Proteins in synaptosome preparations from human iPSC-derived cortical neurons (rows 1–286 of 8011)

Cortical neurons were differentiated from induced pluripotent stem cells of C9ORF72 repeat-expansion carriers and control individuals, and synaptosome fractions were isolated from the cultures. This page pools all lines, so it describes the material in general, not either group.

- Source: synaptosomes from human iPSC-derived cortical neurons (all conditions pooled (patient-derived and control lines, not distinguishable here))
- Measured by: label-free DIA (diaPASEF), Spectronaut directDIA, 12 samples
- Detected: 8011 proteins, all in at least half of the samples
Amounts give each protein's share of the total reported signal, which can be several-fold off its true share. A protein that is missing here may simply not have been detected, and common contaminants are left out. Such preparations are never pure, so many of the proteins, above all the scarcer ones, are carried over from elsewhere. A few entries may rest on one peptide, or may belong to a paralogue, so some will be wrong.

| Symbol | Accession | Protein name | Abundance (%) | Seen in |
| --- | --- | --- | --- | --- |
| VIM | P08670 | Vimentin | 0.91 | 12/12 |
| TUBB4B | P68371 | Tubulin beta-4B chain | 0.72 | 12/12 |
| TUBB2B | Q9BVA1 | Tubulin beta-2B chain | 0.7 | 12/12 |
| RDX | P35241 | Radixin | 0.64 | 12/12 |
| YWHAZ | P63104 | 14-3-3 protein zeta/delta | 0.6 | 12/12 |
| TUBB | P07437 | Tubulin beta chain | 0.59 | 12/12 |
| GAPDH | P04406 | Glyceraldehyde-3-phosphate dehydrogenase | 0.56 | 12/12 |
| DPYSL3 | Q14195 | Dihydropyrimidinase-related protein 3 | 0.52 | 12/12 |
| YWHAG | P61981 | 14-3-3 protein gamma | 0.51 | 12/12 |
| H2AC4/H2AC25 | P04908 | Histone H2A type 1-B/E | 0.49 | 12/12 |
| MAP1B | P46821 | Microtubule-associated protein 1B | 0.45 | 12/12 |
| H4C1 | P62805 | Histone H4 | 0.4 | 12/12 |
| ACTB | P60709 | Actin, cytoplasmic 1 | 0.4 | 12/12 |
| EEF1A1 | P68104 | Elongation factor 1-alpha 1 | 0.36 | 12/12 |
| DCX | O43602 | Neuronal migration protein doublecortin | 0.36 | 12/12 |
| TUBA1B | P68363 | Tubulin alpha-1B chain | 0.34 | 12/12 |
| CRMP1 | Q14194 | Dihydropyrimidinase-related protein 1 | 0.33 | 12/12 |
| HNRNPK | P61978 | Heterogeneous nuclear ribonucleoprotein K | 0.32 | 12/12 |
| MAP2 | P11137 | Microtubule-associated protein 2 | 0.31 | 12/12 |
| HSPD1 | P10809 | 60 kDa heat shock protein, mitochondrial | 0.31 | 12/12 |
| HSP90AB1 | P08238 | Heat shock protein HSP 90-beta | 0.3 | 12/12 |
| HSPA5 | P11021 | Endoplasmic reticulum chaperone BiP | 0.3 | 12/12 |
| MAPT | P10636 | Microtubule-associated protein tau | 0.28 | 12/12 |
| ATP5F1B | P06576 | ATP synthase F(1) complex subunit beta, mitochondrial | 0.28 | 12/12 |
| TUBB6 | Q9BUF5 | Tubulin beta-6 chain | 0.27 | 12/12 |
| ATP1A3 | P13637 | Sodium/potassium-transporting ATPase subunit alpha-3 | 0.26 | 12/12 |
| ALDOA | P04075 | Fructose-bisphosphate aldolase A | 0.25 | 12/12 |
| HSP90B1 | P14625 | Endoplasmin | 0.25 | 12/12 |
| PRDX1 | Q06830 | Peroxiredoxin-1 | 0.25 | 12/12 |
| YBX1 | P67809 | Y-box-binding protein 1 | 0.25 | 12/12 |
| PDIA3 | P30101 | Protein disulfide-isomerase A3 | 0.25 | 12/12 |
| GDI1 | P31150 | Rab GDP dissociation inhibitor alpha | 0.24 | 12/12 |
| TUBB2A | Q13885 | Tubulin beta-2A chain | 0.24 | 12/12 |
| HSPA8 | P11142 | Heat shock cognate 71 kDa protein | 0.23 | 12/12 |
| ATP5F1A | P25705 | ATP synthase F(1) complex subunit alpha, mitochondrial | 0.23 | 12/12 |
| PKM | P14618 | Pyruvate kinase PKM | 0.23 | 12/12 |
| MDH1 | P40925 | Malate dehydrogenase, cytoplasmic | 0.22 | 12/12 |
| GNAO1 | P09471 | Guanine nucleotide-binding protein G(o) subunit alpha | 0.22 | 12/12 |
| MDH2 | P40926 | Malate dehydrogenase, mitochondrial | 0.22 | 12/12 |
| DDAH2 | O95865 | Putative hydrolase DDAH2 | 0.21 | 12/12 |
| YWHAB | P31946 | 14-3-3 protein beta/alpha | 0.21 | 12/12 |
| HSPE1 | P61604 | 10 kDa heat shock protein, mitochondrial | 0.21 | 12/12 |
| CKB | P12277 | Creatine kinase B-type | 0.21 | 12/12 |
| UCHL1 | P09936 | Ubiquitin carboxyl-terminal hydrolase isozyme L1 | 0.21 | 12/12 |
| INA | Q16352 | Alpha-internexin | 0.19 | 12/12 |
| SLC25A5 | P05141 | ADP/ATP translocase 2 | 0.19 | 12/12 |
| CYCS | P99999 | Cytochrome c | 0.19 | 12/12 |
| RTN4 | Q9NQC3 | Reticulon-4 | 0.19 | 12/12 |
| PRPH | P41219 | Peripherin | 0.19 | 12/12 |
| PFN1 | P07737 | Profilin-1 | 0.19 | 12/12 |
| SRSF1 | Q07955 | Serine/arginine-rich splicing factor 1 | 0.18 | 12/12 |
| DPYSL2 | Q16555 | Dihydropyrimidinase-related protein 2 | 0.18 | 12/12 |
| VDAC2 | P45880 | Non-selective voltage-gated ion channel VDAC2 | 0.18 | 12/12 |
| FSCN1 | Q16658 | Fascin | 0.18 | 12/12 |
| PPIB | P23284 | Peptidyl-prolyl cis-trans isomerase B | 0.18 | 12/12 |
| RPS18 | P62269 | Small ribosomal subunit protein uS13 | 0.18 | 12/12 |
| CTNNA1 | P35221 | Catenin alpha-1 | 0.17 | 12/12 |
| PGK1 | P00558 | Phosphoglycerate kinase 1 | 0.17 | 12/12 |
| HNRNPR | O43390 | Heterogeneous nuclear ribonucleoprotein R | 0.17 | 12/12 |
| FLNA | P21333 | Filamin-A | 0.17 | 12/12 |
| GDI2 | P50395 | Rab GDP dissociation inhibitor beta | 0.16 | 12/12 |
| FUS | P35637 | RNA-binding protein FUS | 0.16 | 12/12 |
| SERBP1 | Q8NC51 | SERPINE1 mRNA-binding protein 1 | 0.16 | 12/12 |
| GNB2 | P62879 | Guanine nucleotide-binding protein G(I)/G(S)/G(T) subunit beta-2 | 0.16 | 12/12 |
| ANXA2 | P07355 | Annexin A2 | 0.16 | 12/12 |
| CRIP2 | P52943 | Cysteine-rich protein 2 | 0.16 | 12/12 |
| DYNC1H1 | Q14204 | Cytoplasmic dynein 1 heavy chain 1 | 0.15 | 12/12 |
| ACTA2 | P62736 | Actin, aortic smooth muscle | 0.15 | 12/12 |
| ACTBL2 | Q562R1 | Beta-actin-like protein 2 | 0.15 | 12/12 |
| HSP90AA1 | P07900 | Heat shock protein HSP 90-alpha | 0.15 | 12/12 |
| ACO2 | Q99798 | Aconitate hydratase, mitochondrial | 0.15 | 12/12 |
| RPS27A | P62979 | Ubiquitin-ribosomal protein eS31 fusion protein | 0.15 | 12/12 |
| FABP7 | O15540 | Fatty acid-binding protein, brain | 0.15 | 12/12 |
| TKT | P29401 | Transketolase | 0.15 | 12/12 |
| DIRAS2 | Q96HU8 | GTP-binding protein Di-Ras2 | 0.15 | 12/12 |
| HNRNPH1 | P31943 | Heterogeneous nuclear ribonucleoprotein H | 0.15 | 12/12 |
| SPTAN1 | Q13813 | Spectrin alpha chain, non-erythrocytic 1 | 0.14 | 12/12 |
| MARCKS | P29966 | Myristoylated alanine-rich C-kinase substrate | 0.14 | 12/12 |
| PPP2CB | P62714 | Serine/threonine-protein phosphatase 2A catalytic subunit beta isoform | 0.14 | 12/12 |
| PDHA1 | P08559 | Pyruvate dehydrogenase E1 component subunit alpha, somatic form, mitochondrial | 0.14 | 12/12 |
| MAN2A1 | Q16706 | Alpha-mannosidase 2 | 0.13 | 11/12 |
| MATR3 | P43243 | Matrin-3 | 0.13 | 12/12 |
| ATAT1 | Q5SQI0 | Alpha-tubulin N-acetyltransferase 1 | 0.13 | 12/12 |
| AHCY | P23526 | Adenosylhomocysteinase | 0.13 | 12/12 |
| CLTC | Q00610 | Clathrin heavy chain 1 | 0.13 | 12/12 |
| PRDX6 | P30041 | Peroxiredoxin-6 | 0.13 | 12/12 |
| H1-4 | P10412 | Histone H1.4 | 0.13 | 12/12 |
| KIF5C | O60282 | Kinesin heavy chain isoform 5C | 0.13 | 12/12 |
| RUFY3 | Q7L099 | Protein RUFY3 | 0.13 | 12/12 |
| GNAI2 | P04899 | Guanine nucleotide-binding protein G(i) subunit alpha-2 | 0.13 | 12/12 |
| CCT2 | P78371 | T-complex protein 1 subunit beta | 0.13 | 12/12 |
| HNRNPA2B1 | P22626 | Heterogeneous nuclear ribonucleoproteins A2/B1 | 0.13 | 12/12 |
| PDIA6 | Q15084 | Protein disulfide-isomerase A6 | 0.13 | 12/12 |
| SEPTIN7 | Q16181 | Septin-7 | 0.12 | 12/12 |
| TUBA3E | Q6PEY2 | Tubulin alpha-3E chain | 0.12 | 12/12 |
| H2BC11 | P06899 | Histone H2B type 1-J | 0.12 | 12/12 |
| RPS14 | P62263 | Small ribosomal subunit protein uS11 | 0.12 | 12/12 |
| UBE2N | P61088 | Ubiquitin-conjugating enzyme E2 N | 0.12 | 12/12 |
| PGD | P52209 | 6-phosphogluconate dehydrogenase, decarboxylating | 0.12 | 12/12 |
| CFL1 | P23528 | Cofilin-1 | 0.12 | 12/12 |
| LDHA | P00338 | L-lactate dehydrogenase A chain | 0.12 | 12/12 |
| NEFH | P12036 | Neurofilament heavy polypeptide | 0.12 | 10/12 |
| VDAC3 | Q9Y277 | Non-selective voltage-gated ion channel VDAC3 | 0.12 | 12/12 |
| PFN2 | P35080 | Profilin-2 | 0.12 | 12/12 |
| RAN | P62826 | GTP-binding nuclear protein Ran | 0.12 | 12/12 |
| NFKB1 | P19838 | Nuclear factor NF-kappa-B p105 subunit | 0.12 | 12/12 |
| TUBB8 | Q3ZCM7 | Tubulin beta-8 chain | 0.11 | 12/12 |
| HNRNPL | P14866 | Heterogeneous nuclear ribonucleoprotein L | 0.11 | 12/12 |
| TBCB | Q99426 | Tubulin-folding cofactor B | 0.11 | 12/12 |
| RPS25 | P62851 | Small ribosomal subunit protein eS25 | 0.11 | 12/12 |
| STXBP1 | P61764 | Syntaxin-binding protein 1 | 0.11 | 12/12 |
| GNB1 | P62873 | Guanine nucleotide-binding protein G(I)/G(S)/G(T) subunit beta-1 | 0.11 | 12/12 |
| PRDX5 | P30044 | Peroxiredoxin-5, mitochondrial | 0.11 | 12/12 |
| GNAI1 | P63096 | Guanine nucleotide-binding protein G(i) subunit alpha-1 | 0.11 | 12/12 |
| CHMP4B | Q9H444 | Charged multivesicular body protein 4b | 0.11 | 12/12 |
| NDUFB9 | Q9Y6M9 | NADH dehydrogenase [ubiquinone] 1 beta subcomplex subunit 9 | 0.11 | 12/12 |
| HSPA1A/HSPA1B | P0DMV8 | Heat shock 70 kDa protein 1A | 0.11 | 12/12 |
| RPL13 | P26373 | Large ribosomal subunit protein eL13 | 0.11 | 12/12 |
| RAB7A | P51149 | Ras-related protein Rab-7a | 0.11 | 12/12 |
| YWHAH | Q04917 | 14-3-3 protein eta | 0.11 | 12/12 |
| RAC1 | P63000 | Ras-related C3 botulinum toxin substrate 1 | 0.11 | 12/12 |
| GOT2 | P00505 | Aspartate aminotransferase, mitochondrial | 0.11 | 12/12 |
| EZR | P15311 | Ezrin | 0.11 | 12/12 |
| VDAC1 | P21796 | Non-selective voltage-gated ion channel VDAC1 | 0.11 | 12/12 |
| HSPA4 | P34932 | Heat shock 70 kDa protein 4 | 0.11 | 12/12 |
| FASN | P49327 | Fatty acid synthase | 0.11 | 12/12 |
| ATP6V1G1 | O75348 | V-type proton ATPase subunit G 1 | 0.11 | 12/12 |
| DTD1 | Q8TEA8 | D-aminoacyl-tRNA deacylase 1 | 0.11 | 12/12 |
| EEF2 | P13639 | Elongation factor 2 | 0.1 | 12/12 |
| PRDX2 | P32119 | Peroxiredoxin-2 | 0.1 | 12/12 |
| CALR | P27797 | Calreticulin | 0.1 | 12/12 |
| YWHAQ | P27348 | 14-3-3 protein theta | 0.1 | 12/12 |
| HSPA9 | P38646 | Stress-70 protein, mitochondrial | 0.1 | 12/12 |
| ERP29 | P30040 | Endoplasmic reticulum resident protein 29 | 0.1 | 12/12 |
| RPL12 | P30050 | Large ribosomal subunit protein uL11 | 0.1 | 12/12 |
| RTN1 | Q16799 | Reticulon-1 | 0.1 | 12/12 |
| DCLK1 | O15075 | Serine/threonine-protein kinase DCLK1 | 0.1 | 12/12 |
| HNRNPD | Q14103 | Heterogeneous nuclear ribonucleoprotein D0 | 0.1 | 12/12 |
| GNAI3 | P08754 | Guanine nucleotide-binding protein G(i) subunit alpha-3 | 0.1 | 12/12 |
| ZYX | Q15942 | Zyxin | 0.1 | 12/12 |
| PRDX3 | P30048 | Thioredoxin-dependent peroxide reductase, mitochondrial | 0.099 | 12/12 |
| SARNP | P82979 | SAP domain-containing ribonucleoprotein | 0.099 | 12/12 |
| MSN | P26038 | Moesin | 0.098 | 12/12 |
| ATP5F1E | P56381 | ATP synthase F(1) complex subunit epsilon, mitochondrial | 0.098 | 12/12 |
| UQCRC2 | P22695 | Cytochrome b-c1 complex subunit 2, mitochondrial | 0.097 | 12/12 |
| CKM | P06732 | Creatine kinase M-type | 0.097 | 12/12 |
| ABAT | P80404 | 4-aminobutyrate aminotransferase, mitochondrial | 0.096 | 12/12 |
| WDR1 | O75083 | WD repeat-containing protein 1 | 0.096 | 12/12 |
| AMER2 | Q8N7J2 | APC membrane recruitment protein 2 | 0.094 | 12/12 |
| NES | P48681 | Nestin | 0.093 | 12/12 |
| SLC25A4 | P12235 | ADP/ATP translocase 1 | 0.093 | 12/12 |
| DPYSL4 | O14531 | Dihydropyrimidinase-related protein 4 | 0.092 | 12/12 |
| KLC2 | Q9H0B6 | Kinesin light chain 2 | 0.091 | 12/12 |
| SEC61B | P60468 | Protein transport protein Sec61 subunit beta | 0.09 | 12/12 |
| MTCL3 | Q5TF21 | Microtubule cross-linking factor 3 | 0.09 | 12/12 |
| NACA4P | Q9BZK3 | Putative nascent polypeptide-associated complex subunit alpha-like protein | 0.089 | 12/12 |
| TMPO | P42167 | Lamina-associated polypeptide 2, isoforms beta/gamma | 0.089 | 12/12 |
| PHGDH | O43175 | D-3-phosphoglycerate dehydrogenase | 0.088 | 12/12 |
| RPS10 | P46783 | Small ribosomal subunit protein eS10 | 0.087 | 12/12 |
| PPIA | P62937 | Peptidyl-prolyl cis-trans isomerase A | 0.087 | 12/12 |
| HNRNPA0 | Q13151 | Heterogeneous nuclear ribonucleoprotein A0 | 0.087 | 12/12 |
| CCT4 | P50991 | T-complex protein 1 subunit delta | 0.086 | 12/12 |
| SEPTIN2 | Q15019 | Septin-2 | 0.086 | 12/12 |
| TUFM | P49411 | Elongation factor Tu, mitochondrial | 0.085 | 12/12 |
| DCLK2 | Q8N568 | Serine/threonine-protein kinase DCLK2 | 0.084 | 12/12 |
| EEF1D | P29692 | Elongation factor 1-delta | 0.083 | 12/12 |
| RPS20 | P60866 | Small ribosomal subunit protein uS10 | 0.083 | 12/12 |
| EIF4H | Q15056 | Eukaryotic translation initiation factor 4H | 0.083 | 12/12 |
| RPL36A | P83881 | Large ribosomal subunit protein eL42 | 0.083 | 12/12 |
| NDUFA8 | P51970 | NADH dehydrogenase [ubiquinone] 1 alpha subcomplex subunit 8 | 0.082 | 12/12 |
| CAPZB | P47756 | F-actin-capping protein subunit beta | 0.082 | 12/12 |
| GNAQ | P50148 | Guanine nucleotide-binding protein G(q) subunit alpha | 0.082 | 12/12 |
| ACTR1A | P61163 | Alpha-centractin | 0.082 | 12/12 |
| EEF1G | P26641 | Elongation factor 1-gamma | 0.082 | 12/12 |
| CCT6A | P40227 | T-complex protein 1 subunit zeta | 0.081 | 12/12 |
| UBE2V1 | Q13404 | Ubiquitin-conjugating enzyme E2 variant 1 | 0.081 | 12/12 |
| ACTG2 | P63267 | Actin, gamma-enteric smooth muscle | 0.081 | 10/12 |
| CEP170 | Q5SW79 | Centrosomal protein of 170 kDa | 0.081 | 12/12 |
| KPNB1 | Q14974 | Importin subunit beta-1 | 0.08 | 12/12 |
| CTNND1 | O60716 | Catenin delta-1 | 0.08 | 12/12 |
| PCBP1 | Q15365 | Poly(rC)-binding protein 1 | 0.08 | 12/12 |
| NIPSNAP1 | Q9BPW8 | Protein NipSnap homolog 1 | 0.08 | 12/12 |
| HDLBP | Q00341 | Vigilin | 0.079 | 12/12 |
| RPL27A | P46776 | Large ribosomal subunit protein uL15 | 0.079 | 12/12 |
| RPL17 | P18621 | Large ribosomal subunit protein uL22 | 0.079 | 12/12 |
| HSPB1 | P04792 | Heat shock protein beta-1 | 0.078 | 12/12 |
| EPB41L3 | Q9Y2J2 | Band 4.1-like protein 3 | 0.078 | 12/12 |
| VAPA | Q9P0L0 | Vesicle-associated membrane protein-associated protein A | 0.078 | 12/12 |
| ACTG1 | P63261 | Actin, cytoplasmic 2 | 0.078 | 12/12 |
| CORO1A | P31146 | Coronin-1A | 0.077 | 12/12 |
| CHCHD3 | Q9NX63 | MICOS complex subunit MIC19 | 0.077 | 12/12 |
| UBA1 | P22314 | Ubiquitin-like modifier-activating enzyme 1 | 0.077 | 12/12 |
| EWSR1 | Q01844 | RNA-binding protein EWS | 0.077 | 12/12 |
| UBE2L3 | P68036 | Ubiquitin-conjugating enzyme E2 L3 | 0.077 | 12/12 |
| RACK1 | P63244 | Small ribosomal subunit protein RACK1 | 0.076 | 12/12 |
| IDH2 | P48735 | Isocitrate dehydrogenase [NADP], mitochondrial | 0.076 | 12/12 |
| SCP2 | P22307 | Sterol carrier protein 2 | 0.076 | 12/12 |
| VCP | P55072 | Transitional endoplasmic reticulum ATPase | 0.075 | 12/12 |
| AIFM1 | O95831 | Apoptosis-inducing factor 1, mitochondrial | 0.075 | 12/12 |
| RPS3 | P23396 | Small ribosomal subunit protein uS3 | 0.074 | 12/12 |
| RPS8 | P62241 | Small ribosomal subunit protein eS8 | 0.074 | 12/12 |
| HNRNPA1 | P09651 | Heterogeneous nuclear ribonucleoprotein A1 | 0.074 | 12/12 |
| TUBB3 | Q13509 | Tubulin beta-3 chain | 0.074 | 12/12 |
| CKAP4 | Q07065 | Cytoskeleton-associated protein 4 | 0.073 | 12/12 |
| HEPACAM | Q14CZ8 | Hepatic and glial cell adhesion molecule | 0.073 | 12/12 |
| FHL1 | Q13642 | Four and a half LIM domains protein 1 | 0.072 | 12/12 |
| CCT7 | Q99832 | T-complex protein 1 subunit eta | 0.072 | 12/12 |
| HNRNPM | P52272 | Heterogeneous nuclear ribonucleoprotein M | 0.072 | 12/12 |
| ACP1 | P24666 | Low molecular weight phosphotyrosine protein phosphatase | 0.072 | 12/12 |
| H2BC5/H2BC18/H2BC9/… | P58876 | Histone H2B type 1-D | 0.072 | 12/12 |
| DDX5 | P17844 | Probable ATP-dependent RNA helicase DDX5 | 0.071 | 12/12 |
| EGFR | P00533 | Epidermal growth factor receptor | 0.071 | 12/12 |
| RPSA | P08865 | Small ribosomal subunit protein uS2 | 0.071 | 12/12 |
| SLC25A11 | Q02978 | Mitochondrial 2-oxoglutarate/malate carrier protein | 0.071 | 12/12 |
| ETFA | P13804 | Electron transfer flavoprotein subunit alpha, mitochondrial | 0.07 | 12/12 |
| DDX17 | Q92841 | Probable ATP-dependent RNA helicase DDX17 | 0.07 | 12/12 |
| GANAB | Q14697 | Neutral alpha-glucosidase AB | 0.07 | 12/12 |
| PAICS | P22234 | Bifunctional phosphoribosylaminoimidazole carboxylase/phosphoribosylaminoimidazole succinocarboxamide synthetase | 0.07 | 12/12 |
| RPL26 | P61254 | Large ribosomal subunit protein uL24 | 0.07 | 12/12 |
| SEPTIN11 | Q9NVA2 | Septin-11 | 0.07 | 12/12 |
| DYNLRB1 | Q9NP97 | Dynein light chain roadblock-type 1 | 0.069 | 12/12 |
| IDH1 | O75874 | Isocitrate dehydrogenase [NADP] cytoplasmic | 0.069 | 12/12 |
| LDHB | P07195 | L-lactate dehydrogenase B chain | 0.069 | 12/12 |
| SEPTIN9 | Q9UHD8 | Septin-9 | 0.069 | 12/12 |
| CCT3 | P49368 | T-complex protein 1 subunit gamma | 0.069 | 12/12 |
| DYNC1LI2 | O43237 | Cytoplasmic dynein 1 light intermediate chain 2 | 0.069 | 12/12 |
| HNRNPH3 | P31942 | Heterogeneous nuclear ribonucleoprotein H3 | 0.068 | 12/12 |
| ACAT1 | P24752 | Acetyl-CoA acetyltransferase, mitochondrial | 0.067 | 12/12 |
| COX4I1 | P13073 | Cytochrome c oxidase subunit 4 isoform 1, mitochondrial | 0.067 | 12/12 |
| SFXN1 | Q9H9B4 | Sideroflexin-1 | 0.067 | 12/12 |
| AP2A1 | O95782 | AP-2 complex subunit alpha-1 | 0.066 | 12/12 |
| HMGB1 | P09429 | High mobility group protein B1 | 0.066 | 12/12 |
| ACTN1 | P12814 | Alpha-actinin-1 | 0.066 | 12/12 |
| RPS6 | P62753 | Small ribosomal subunit protein eS6 | 0.066 | 12/12 |
| KIF5B | P33176 | Kinesin-1 heavy chain | 0.066 | 12/12 |
| RPS28 | P62857 | Small ribosomal subunit protein eS28 | 0.065 | 12/12 |
| SRP9 | P49458 | Signal recognition particle 9 kDa protein | 0.065 | 12/12 |
| STOML2 | Q9UJZ1 | Stomatin-like protein 2, mitochondrial | 0.065 | 12/12 |
| PCBP2 | Q15366 | Poly(rC)-binding protein 2 | 0.064 | 12/12 |
| EIF4A2 | Q14240 | Eukaryotic initiation factor 4A-II | 0.064 | 12/12 |
| RPL30 | P62888 | Large ribosomal subunit protein eL30 | 0.063 | 12/12 |
| PEBP1 | P30086 | Phosphatidylethanolamine-binding protein 1 | 0.063 | 12/12 |
| SEPTIN3 | Q9UH03 | Neuronal-specific septin-3 | 0.063 | 12/12 |
| PAFAH1B1 | P43034 | Platelet-activating factor acetylhydrolase IB subunit beta | 0.063 | 12/12 |
| EIF4B | P23588 | Eukaryotic translation initiation factor 4B | 0.063 | 12/12 |
| CRABP1 | P29762 | Cellular retinoic acid-binding protein 1 | 0.063 | 12/12 |
| PDIA4 | P13667 | Protein disulfide-isomerase A4 | 0.063 | 12/12 |
| ALDH2 | P05091 | Aldehyde dehydrogenase, mitochondrial | 0.062 | 12/12 |
| STMN1 | P16949 | Stathmin | 0.062 | 12/12 |
| PPP2R1A | P30153 | Serine/threonine-protein phosphatase 2A 65 kDa regulatory subunit A alpha isoform | 0.062 | 12/12 |
| TSN | Q15631 | Translin | 0.062 | 12/12 |
| SH3GL1 | Q99961 | Endophilin-A2 | 0.062 | 12/12 |
| RPS16 | P62249 | Small ribosomal subunit protein uS9 | 0.062 | 12/12 |
| DYNC1I2 | Q13409 | Cytoplasmic dynein 1 intermediate chain 2 | 0.062 | 12/12 |
| SERPINH1 | P50454 | Serpin H1 | 0.062 | 12/12 |
| AHCYL2 | Q96HN2 | Adenosylhomocysteinase 3 | 0.062 | 12/12 |
| ACTA1 | P68133 | Actin, alpha skeletal muscle | 0.062 | 12/12 |
| ANXA5 | P08758 | Annexin A5 | 0.061 | 12/12 |
| ATP2A2 | P16615 | Sarcoplasmic/endoplasmic reticulum calcium ATPase 2 | 0.061 | 12/12 |
| OLA1 | Q9NTK5 | Obg-like ATPase 1 | 0.061 | 12/12 |
| HSPA1L | P34931 | Heat shock 70 kDa protein 1-like | 0.061 | 12/12 |
| GNAS | P63092 | Guanine nucleotide-binding protein G(s) subunit alpha isoforms short | 0.06 | 12/12 |
| CDC42 | P60953 | Cell division control protein 42 homolog | 0.06 | 12/12 |
| ILF3 | Q12906 | Interleukin enhancer-binding factor 3 | 0.06 | 12/12 |
| CCT5 | P48643 | T-complex protein 1 subunit epsilon | 0.06 | 12/12 |
| CTTN | Q14247 | Src substrate cortactin | 0.06 | 12/12 |
| CXADR | P78310 | Coxsackievirus and adenovirus receptor | 0.06 | 12/12 |
| RANBP1 | P43487 | Ran-specific GTPase-activating protein | 0.06 | 12/12 |
| RPL27 | P61353 | Large ribosomal subunit protein eL27 | 0.06 | 12/12 |
| AP2B1 | P63010 | AP-2 complex subunit beta | 0.06 | 12/12 |
| NEDD4L | Q96PU5 | E3 ubiquitin-protein ligase NEDD4-like | 0.06 | 12/12 |
| DBN1 | Q16643 | Drebrin | 0.059 | 12/12 |
| ECH1 | Q13011 | Delta(3,5)-Delta(2,4)-dienoyl-CoA isomerase, mitochondrial | 0.059 | 12/12 |
| NDUFS6 | O75380 | NADH dehydrogenase [ubiquinone] iron-sulfur protein 6, mitochondrial | 0.059 | 12/12 |
| SFPQ | P23246 | Splicing factor, proline- and glutamine-rich | 0.059 | 12/12 |
| SHTN1 | A0MZ66 | Shootin-1 | 0.059 | 12/12 |
| PDAP1 | Q13442 | 28 kDa heat- and acid-stable phosphoprotein | 0.059 | 12/12 |
| CNN3 | Q15417 | Calponin-3 | 0.059 | 12/12 |
| MTHFD1 | P11586 | C-1-tetrahydrofolate synthase, cytoplasmic | 0.058 | 12/12 |
| FAU | P62861 | Ubiquitin-like FUBI-ribosomal protein eS30 fusion protein | 0.058 | 12/12 |
| ST13 | P50502 | Hsc70-interacting protein | 0.058 | 12/12 |
| OGDH | Q02218 | 2-oxoglutarate dehydrogenase complex component E1 | 0.058 | 12/12 |
| CTSD | P07339 | Cathepsin D | 0.058 | 12/12 |
| TUBA1C | Q9BQE3 | Tubulin alpha-1C chain | 0.058 | 12/12 |
| ATP6V1B2 | P21281 | V-type proton ATPase subunit B, brain isoform | 0.058 | 12/12 |
| PARK7 | Q99497 | Parkinson disease protein 7 | 0.058 | 12/12 |

Doublecortin, MAP1B, MAP2, tau, DPYSL3 and several beta-tubulins rank high alongside vimentin, consistent with young, still-maturing neurons. High levels of histones and the endoplasmic reticulum chaperones BiP and endoplasmin show that the fraction also carries nuclear and ER material, as expected of a crude preparation from cultured cells.